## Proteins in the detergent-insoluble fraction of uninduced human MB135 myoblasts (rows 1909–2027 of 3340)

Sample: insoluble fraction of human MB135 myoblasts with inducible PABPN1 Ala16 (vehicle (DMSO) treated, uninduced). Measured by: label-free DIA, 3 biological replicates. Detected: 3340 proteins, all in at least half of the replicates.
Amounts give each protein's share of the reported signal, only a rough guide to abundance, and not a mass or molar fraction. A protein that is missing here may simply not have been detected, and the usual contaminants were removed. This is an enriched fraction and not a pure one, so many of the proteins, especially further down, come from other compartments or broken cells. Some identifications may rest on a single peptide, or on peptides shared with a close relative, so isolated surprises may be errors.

{"gene": "ERP44", "protein id": "Q9BS26", "protein name": "Endoplasmic reticulum resident protein 44", "share (ppm)": 8.7, "annotated in": "endoplasmic reticulum"}
{"gene": "PAICS", "protein id": "P22234", "protein name": "Bifunctional phosphoribosylaminoimidazole carboxylase/phosphoribosylaminoimidazole succinocarboxamide synthetase", "share (ppm)": 8.7, "annotated in": ""}
{"gene": "BMP1", "protein id": "P13497", "protein name": "Bone morphogenetic protein 1", "share (ppm)": 8.7, "annotated in": "Golgi and secreted"}
{"gene": "SLC7A5", "protein id": "Q01650", "protein name": "Large neutral amino acids transporter small subunit 1", "share (ppm)": 8.7, "annotated in": "apical cell membrane and cell membrane"}
{"gene": "ATF2", "protein id": "P15336", "protein name": "Cyclic AMP-dependent transcription factor ATF-2", "share (ppm)": 8.7, "annotated in": "nucleus and cytoplasm"}
{"gene": "SLC16A1", "protein id": "P53985", "protein name": "Monocarboxylate transporter 1", "share (ppm)": 8.7, "annotated in": "cell membrane and basolateral cell membrane"}
{"gene": "DDX41", "protein id": "Q9UJV9", "protein name": "Probable ATP-dependent RNA helicase DDX41", "share (ppm)": 8.7, "annotated in": "nucleus and cytoplasm"}
{"gene": "SCFD1", "protein id": "Q8WVM8", "protein name": "Sec1 family domain-containing protein 1", "share (ppm)": 8.7, "annotated in": "cytoplasm and endoplasmic reticulum"}
{"gene": "RAB34", "protein id": "Q9BZG1", "protein name": "Ras-related protein Rab-34", "share (ppm)": 8.7, "annotated in": "cytoplasm and Golgi"}
{"gene": "CHMP3", "protein id": "Q9Y3E7", "protein name": "Charged multivesicular body protein 3", "share (ppm)": 8.7, "annotated in": "cytoplasm and cytosol"}
{"gene": "CNTROB", "protein id": "Q8N137", "protein name": "Centrobin", "share (ppm)": 8.7, "annotated in": "cytoplasm and cytoskeleton"}
{"gene": "DBNL", "protein id": "Q9UJU6", "protein name": "Drebrin-like protein", "share (ppm)": 8.7, "annotated in": "cytoplasm and cytoskeleton"}
{"gene": "ZC3HC1", "protein id": "Q86WB0", "protein name": "Zinc finger C3HC-type protein 1", "share (ppm)": 8.7, "annotated in": "nucleus"}
{"gene": "AK2", "protein id": "P54819", "protein name": "Adenylate kinase 2, mitochondrial", "share (ppm)": 8.7, "annotated in": "mitochondrion"}
{"gene": "MRPL19", "protein id": "P49406", "protein name": "Large ribosomal subunit protein bL19m", "share (ppm)": 8.7, "annotated in": "mitochondrion"}
{"gene": "VPS4A", "protein id": "Q9UN37", "protein name": "Vacuolar protein sorting-associated protein 4A", "share (ppm)": 8.6, "annotated in": "late endosome membrane and midbody"}
{"gene": "CAPN1", "protein id": "P07384", "protein name": "Calpain-1 catalytic subunit", "share (ppm)": 8.6, "annotated in": "cytoplasm and cell membrane"}
{"gene": "EXOSC4", "protein id": "Q9NPD3", "protein name": "Exosome complex component RRP41", "share (ppm)": 8.6, "annotated in": "cytoplasm and nucleus"}
{"gene": "FMR1", "protein id": "Q06787", "protein name": "Fragile X messenger ribonucleoprotein 1", "share (ppm)": 8.6, "annotated in": "cytoplasm and cytoplasmic ribonucleoprotein granule"}
{"gene": "DHX36", "protein id": "Q9H2U1", "protein name": "ATP-dependent DNA/RNA helicase DHX36", "share (ppm)": 8.6, "annotated in": "nucleus and cytoplasm"}
{"gene": "MORF4L2/MORF4L1", "protein id": "Q15014", "protein name": "Mortality factor 4-like protein 2", "share (ppm)": 8.6, "annotated in": "nucleus"}
{"gene": "TXNL4A", "protein id": "P83876", "protein name": "Thioredoxin-like protein 4A", "share (ppm)": 8.6, "annotated in": "nucleus"}
{"gene": "STAT1", "protein id": "P42224", "protein name": "Signal transducer and activator of transcription 1-alpha/beta", "share (ppm)": 8.6, "annotated in": "cytoplasm and nucleus"}
{"gene": "PPL", "protein id": "O60437", "protein name": "Periplakin", "share (ppm)": 8.6, "annotated in": "cell junction and desmosome"}
{"gene": "PNKD", "protein id": "Q8N490", "protein name": "Probable thioesterase PNKD", "share (ppm)": 8.5, "annotated in": "cell membrane and mitochondrion"}
{"gene": "LAP3", "protein id": "P28838", "protein name": "Cytosol aminopeptidase", "share (ppm)": 8.5, "annotated in": "cytoplasm"}
{"gene": "MRPL24", "protein id": "Q96A35", "protein name": "Large ribosomal subunit protein uL24m", "share (ppm)": 8.5, "annotated in": "mitochondrion"}
{"gene": "RECK", "protein id": "O95980", "protein name": "Reversion-inducing cysteine-rich protein with Kazal motifs", "share (ppm)": 8.5, "annotated in": "cell membrane"}
{"gene": "INTS3", "protein id": "Q68E01", "protein name": "Integrator complex subunit 3", "share (ppm)": 8.5, "annotated in": "nucleus and cytoplasm"}
{"gene": "RDH11", "protein id": "Q8TC12", "protein name": "Retinol dehydrogenase 11", "share (ppm)": 8.5, "annotated in": "endoplasmic reticulum"}
{"gene": "TMEM214", "protein id": "Q6NUQ4", "protein name": "Transmembrane protein 214", "share (ppm)": 8.5, "annotated in": "endoplasmic reticulum"}
{"gene": "PPP1R10", "protein id": "Q96QC0", "protein name": "Serine/threonine-protein phosphatase 1 regulatory subunit 10", "share (ppm)": 8.4, "annotated in": "nucleus and chromosome"}
{"gene": "KDM2A", "protein id": "Q9Y2K7", "protein name": "Lysine-specific demethylase 2A", "share (ppm)": 8.4, "annotated in": "nucleus and nucleoplasm"}
{"gene": "PSME2", "protein id": "Q9UL46", "protein name": "Proteasome activator complex subunit 2", "share (ppm)": 8.4, "annotated in": ""}
{"gene": "USP47", "protein id": "Q96K76", "protein name": "Ubiquitin carboxyl-terminal hydrolase 47", "share (ppm)": 8.4, "annotated in": "cytoplasm"}
{"gene": "ATIC", "protein id": "P31939", "protein name": "Bifunctional purine biosynthesis protein ATIC", "share (ppm)": 8.4, "annotated in": "cytoplasm and cytosol"}
{"gene": "SLC35B2", "protein id": "Q8TB61", "protein name": "Adenosine 3'-phospho 5'-phosphosulfate transporter 1", "share (ppm)": 8.4, "annotated in": "Golgi"}
{"gene": "SMARCD3", "protein id": "Q6STE5", "protein name": "SWI/SNF-related matrix-associated actin-dependent regulator of chromatin subfamily D member 3", "share (ppm)": 8.4, "annotated in": "nucleus"}
{"gene": "EHD1/EHD3/EHD2", "protein id": "Q9H4M9", "protein name": "EH domain-containing protein 1", "share (ppm)": 8.3, "annotated in": "recycling endosome membrane and early endosome membrane"}
{"gene": "NCAPG2", "protein id": "Q86XI2", "protein name": "Condensin-2 complex subunit G2", "share (ppm)": 8.3, "annotated in": "nucleus"}
{"gene": "RBFOX1", "protein id": "Q9NWB1", "protein name": "RNA binding protein fox-1 homolog 1", "share (ppm)": 8.3, "annotated in": "nucleus and cytoplasm"}
{"gene": "MARS1", "protein id": "P56192", "protein name": "Methionine--tRNA ligase, cytoplasmic", "share (ppm)": 8.3, "annotated in": "cytoplasm and cytosol"}
{"gene": "NNT", "protein id": "Q13423", "protein name": "NAD(P) transhydrogenase, mitochondrial", "share (ppm)": 8.3, "annotated in": "mitochondrion"}
{"gene": "MAT2A", "protein id": "P31153", "protein name": "S-adenosylmethionine synthase isoform type-2", "share (ppm)": 8.3, "annotated in": ""}
{"gene": "FECH", "protein id": "P22830", "protein name": "Ferrochelatase, mitochondrial", "share (ppm)": 8.3, "annotated in": "mitochondrion"}
{"gene": "SDE2", "protein id": "Q6IQ49", "protein name": "Splicing regulator SDE2", "share (ppm)": 8.3, "annotated in": "nucleus and cytoplasm"}
{"gene": "BLVRB", "protein id": "P30043", "protein name": "Flavin reductase (NADPH)", "share (ppm)": 8.3, "annotated in": "cytoplasm"}
{"gene": "UFM1", "protein id": "P61960", "protein name": "Ubiquitin-fold modifier 1", "share (ppm)": 8.2, "annotated in": "nucleus and cytoplasm"}
{"gene": "ETF1", "protein id": "P62495", "protein name": "Eukaryotic peptide chain release factor subunit 1", "share (ppm)": 8.2, "annotated in": "cytoplasm"}
{"gene": "COPS2", "protein id": "P61201", "protein name": "COP9 signalosome complex subunit 2", "share (ppm)": 8.2, "annotated in": "cytoplasm and nucleus"}
{"gene": "AAMDC", "protein id": "Q9H7C9", "protein name": "Mth938 domain-containing protein", "share (ppm)": 8.2, "annotated in": "cytoplasm"}
{"gene": "KPNA4", "protein id": "O00629", "protein name": "Importin subunit alpha-3", "share (ppm)": 8.2, "annotated in": "cytoplasm and nucleus"}
{"gene": "MOB1B/MOB1A", "protein id": "Q7L9L4", "protein name": "MOB kinase activator 1B", "share (ppm)": 8.2, "annotated in": "cytoplasm and nucleus"}
{"gene": "AHSA1", "protein id": "O95433", "protein name": "Activator of 90 kDa heat shock protein ATPase homolog 1", "share (ppm)": 8.2, "annotated in": "cytoplasm and cytosol"}
{"gene": "GTF3C3", "protein id": "Q9Y5Q9", "protein name": "General transcription factor 3C polypeptide 3", "share (ppm)": 8.2, "annotated in": "nucleus"}
{"gene": "TSFM", "protein id": "P43897", "protein name": "Elongation factor Ts, mitochondrial", "share (ppm)": 8.2, "annotated in": "mitochondrion"}
{"gene": "POM121", "protein id": "Q96HA1", "protein name": "Nuclear envelope pore membrane protein POM 121", "share (ppm)": 8.2, "annotated in": "nucleus and nuclear pore complex"}
{"gene": "ANAPC7", "protein id": "Q9UJX3", "protein name": "Anaphase-promoting complex subunit 7", "share (ppm)": 8.2, "annotated in": "cytoplasm and cytoskeleton"}
{"gene": "RFX5", "protein id": "P48382", "protein name": "DNA-binding protein RFX5", "share (ppm)": 8.2, "annotated in": "nucleus"}
{"gene": "CYB5B", "protein id": "O43169", "protein name": "Cytochrome b5 type B", "share (ppm)": 8.2, "annotated in": "mitochondrion"}
{"gene": "CHMP2A", "protein id": "O43633", "protein name": "Charged multivesicular body protein 2a", "share (ppm)": 8.2, "annotated in": "late endosome membrane and nucleus"}
{"gene": "H1-6", "protein id": "P22492", "protein name": "Histone H1t", "share (ppm)": 8.2, "annotated in": "nucleus and chromosome"}
{"gene": "PARVB", "protein id": "Q9HBI1", "protein name": "Beta-parvin", "share (ppm)": 8.2, "annotated in": "cell junction and focal adhesion"}
{"gene": "INTS11", "protein id": "Q5TA45", "protein name": "Integrator complex subunit 11", "share (ppm)": 8.1, "annotated in": "nucleus and cytoplasm"}
{"gene": "CPNE1", "protein id": "Q99829", "protein name": "Copine-1", "share (ppm)": 8.1, "annotated in": "nucleus and cytoplasm"}
{"gene": "HM13", "protein id": "Q8TCT9", "protein name": "Signal peptide peptidase", "share (ppm)": 8.1, "annotated in": "endoplasmic reticulum and membrane"}
{"gene": "TAF9/TAF9B", "protein id": "Q16594", "protein name": "Transcription initiation factor TFIID subunit 9", "share (ppm)": 8.1, "annotated in": "nucleus"}
{"gene": "TARS1", "protein id": "P26639", "protein name": "Threonine--tRNA ligase 1, cytoplasmic", "share (ppm)": 8.1, "annotated in": "cytoplasm"}
{"gene": "SF3B5", "protein id": "Q9BWJ5", "protein name": "Splicing factor 3B subunit 5", "share (ppm)": 8.1, "annotated in": "nucleus"}
{"gene": "MAPRE1", "protein id": "Q15691", "protein name": "Microtubule-associated protein RP/EB family member 1", "share (ppm)": 8.1, "annotated in": "cytoplasm and cytoskeleton"}
{"gene": "MAP4K4/MINK1", "protein id": "O95819", "protein name": "Mitogen-activated protein kinase kinase kinase kinase 4", "share (ppm)": 8.1, "annotated in": "cytoplasm"}
{"gene": "ACOT1", "protein id": "Q86TX2", "protein name": "Acyl-coenzyme A thioesterase 1", "share (ppm)": 8.1, "annotated in": "cytoplasm and cytosol"}
{"gene": "CFAP20", "protein id": "Q9Y6A4", "protein name": "Cilia- and flagella-associated protein 20", "share (ppm)": 8.1, "annotated in": "nucleus and cytoplasm"}
{"gene": "NEPRO", "protein id": "Q6NW34", "protein name": "Nucleolus and neural progenitor protein", "share (ppm)": 8.1, "annotated in": "nucleus and nucleolus"}
{"gene": "STAT3", "protein id": "P40763", "protein name": "Signal transducer and activator of transcription 3", "share (ppm)": 8.1, "annotated in": "cytoplasm and nucleus"}
{"gene": "PTBP3", "protein id": "O95758", "protein name": "Polypyrimidine tract-binding protein 3", "share (ppm)": 8.1, "annotated in": ""}
{"gene": "UCHL5", "protein id": "Q9Y5K5", "protein name": "Ubiquitin carboxyl-terminal hydrolase isozyme L5", "share (ppm)": 8.1, "annotated in": "cytoplasm and nucleus"}
{"gene": "DAD1", "protein id": "P61803", "protein name": "Dolichyl-diphosphooligosaccharide--protein glycosyltransferase subunit DAD1", "share (ppm)": 8.1, "annotated in": "endoplasmic reticulum"}
{"gene": "YARS1", "protein id": "P54577", "protein name": "Tyrosine--tRNA ligase, cytoplasmic", "share (ppm)": 8.1, "annotated in": "cytoplasm and nucleus"}
{"gene": "MRPL23", "protein id": "Q16540", "protein name": "Large ribosomal subunit protein uL23m", "share (ppm)": 8, "annotated in": "mitochondrion"}
{"gene": "VPS29", "protein id": "Q9UBQ0", "protein name": "Vacuolar protein sorting-associated protein 29", "share (ppm)": 8, "annotated in": "cytoplasm and membrane"}
{"gene": "CPPED1", "protein id": "Q9BRF8", "protein name": "Serine/threonine-protein phosphatase CPPED1", "share (ppm)": 8, "annotated in": "cytoplasm"}
{"gene": "NEU1", "protein id": "Q99519", "protein name": "Sialidase-1", "share (ppm)": 8, "annotated in": "lysosome and cell membrane"}
{"gene": "LNPK", "protein id": "Q9C0E8", "protein name": "Endoplasmic reticulum junction formation protein lunapark", "share (ppm)": 8, "annotated in": "endoplasmic reticulum"}
{"gene": "MED25", "protein id": "Q71SY5", "protein name": "Mediator of RNA polymerase II transcription subunit 25", "share (ppm)": 8, "annotated in": "nucleus"}
{"gene": "CLINT1", "protein id": "Q14677", "protein name": "Clathrin interactor 1", "share (ppm)": 8, "annotated in": "cytoplasm and perinuclear region"}
{"gene": "AKR1B1", "protein id": "P15121", "protein name": "Aldo-keto reductase family 1 member B1", "share (ppm)": 8, "annotated in": "cytoplasm"}
{"gene": "CETN3", "protein id": "O15182", "protein name": "Centrin-3", "share (ppm)": 7.9, "annotated in": "cytoplasm and cytoskeleton"}
{"gene": "ALKBH5", "protein id": "Q6P6C2", "protein name": "RNA demethylase ALKBH5", "share (ppm)": 7.9, "annotated in": "nucleus"}
{"gene": "TAX1BP3", "protein id": "O14907", "protein name": "Tax1-binding protein 3", "share (ppm)": 7.9, "annotated in": "cytoplasm and nucleus"}
{"gene": "PPWD1", "protein id": "Q96BP3", "protein name": "Peptidylprolyl isomerase domain and WD repeat-containing protein 1", "share (ppm)": 7.9, "annotated in": "nucleus"}
{"gene": "TRRAP", "protein id": "Q9Y4A5", "protein name": "Transformation/transcription domain-associated protein", "share (ppm)": 7.9, "annotated in": "nucleus"}
{"gene": "NUDC", "protein id": "Q9Y266", "protein name": "Nuclear migration protein nudC", "share (ppm)": 7.9, "annotated in": "cytoplasm and cytoskeleton"}
{"gene": "IKBIP", "protein id": "Q70UQ0", "protein name": "Inhibitor of nuclear factor kappa-B kinase-interacting protein", "share (ppm)": 7.9, "annotated in": "endoplasmic reticulum"}
{"gene": "RAP1GDS1", "protein id": "P52306", "protein name": "Rap1 GTPase-GDP dissociation stimulator 1", "share (ppm)": 7.9, "annotated in": "cytoplasm and cytosol"}
{"gene": "TBCB", "protein id": "Q99426", "protein name": "Tubulin-folding cofactor B", "share (ppm)": 7.9, "annotated in": "cytoplasm and cytoskeleton"}
{"gene": "SDCBP", "protein id": "O00560", "protein name": "Syntenin-1", "share (ppm)": 7.9, "annotated in": "cell junction and focal adhesion"}
{"gene": "INTS13", "protein id": "Q9NVM9", "protein name": "Integrator complex subunit 13", "share (ppm)": 7.8, "annotated in": "nucleus and cytoplasm"}
{"gene": "AP3M1", "protein id": "Q9Y2T2", "protein name": "AP-3 complex subunit mu-1", "share (ppm)": 7.8, "annotated in": "Golgi and cytoplasmic vesicle membrane"}
{"gene": "THOC3", "protein id": "Q96J01", "protein name": "THO complex subunit 3", "share (ppm)": 7.8, "annotated in": "nucleus"}
{"gene": "TRIP6", "protein id": "Q15654", "protein name": "Thyroid receptor-interacting protein 6", "share (ppm)": 7.8, "annotated in": "cytoplasm and cytoskeleton"}
{"gene": "CBR3/CBR1", "protein id": "O75828", "protein name": "Carbonyl reductase [NADPH] 3", "share (ppm)": 7.8, "annotated in": "cytoplasm"}
{"gene": "TWF2", "protein id": "Q6IBS0", "protein name": "Twinfilin-2", "share (ppm)": 7.8, "annotated in": "cytoplasm and cytoskeleton"}
{"gene": "PRMT5", "protein id": "O14744", "protein name": "Protein arginine N-methyltransferase 5", "share (ppm)": 7.8, "annotated in": "cytoplasm and nucleus"}
{"gene": "LUC7L3", "protein id": "O95232", "protein name": "Luc7-like protein 3", "share (ppm)": 7.8, "annotated in": "nucleus"}
{"gene": "PAFAH1B1", "protein id": "P43034", "protein name": "Platelet-activating factor acetylhydrolase IB subunit beta", "share (ppm)": 7.8, "annotated in": "cytoplasm and cytoskeleton"}
{"gene": "ARID2", "protein id": "Q68CP9", "protein name": "AT-rich interactive domain-containing protein 2", "share (ppm)": 7.8, "annotated in": "nucleus"}
{"gene": "RPP38", "protein id": "P78345", "protein name": "Ribonuclease P protein subunit p38", "share (ppm)": 7.7, "annotated in": "nucleus and nucleolus"}
{"gene": "STAU2", "protein id": "Q9NUL3", "protein name": "Double-stranded RNA-binding protein Staufen homolog 2", "share (ppm)": 7.7, "annotated in": "cytoplasm and nucleus"}
{"gene": "CKB", "protein id": "P12277", "protein name": "Creatine kinase B-type", "share (ppm)": 7.7, "annotated in": "cytoplasm and cytosol"}
{"gene": "NEDD8", "protein id": "Q15843", "protein name": "Ubiquitin-like protein NEDD8", "share (ppm)": 7.7, "annotated in": "nucleus"}
{"gene": "IARS2", "protein id": "Q9NSE4", "protein name": "Isoleucine--tRNA ligase, mitochondrial", "share (ppm)": 7.7, "annotated in": "mitochondrion"}
{"gene": "WDR55", "protein id": "Q9H6Y2", "protein name": "WD repeat-containing protein 55", "share (ppm)": 7.7, "annotated in": "nucleus and nucleolus"}
{"gene": "WAPL", "protein id": "Q7Z5K2", "protein name": "Wings apart-like protein homolog", "share (ppm)": 7.7, "annotated in": "nucleus and chromosome"}
{"gene": "AKAP17A", "protein id": "Q02040", "protein name": "A-kinase anchor protein 17A", "share (ppm)": 7.7, "annotated in": "nucleus"}
{"gene": "MED15", "protein id": "Q96RN5", "protein name": "Mediator of RNA polymerase II transcription subunit 15", "share (ppm)": 7.7, "annotated in": "cytoplasm and nucleus"}
{"gene": "HJURP", "protein id": "Q8NCD3", "protein name": "Holliday junction recognition protein", "share (ppm)": 7.7, "annotated in": "nucleus and nucleolus"}
{"gene": "HIRA", "protein id": "P54198", "protein name": "Protein HIRA", "share (ppm)": 7.7, "annotated in": "nucleus and pml body"}
{"gene": "KIF2A", "protein id": "O00139", "protein name": "Kinesin-like protein KIF2A", "share (ppm)": 7.7, "annotated in": "cytoplasm and cytoskeleton"}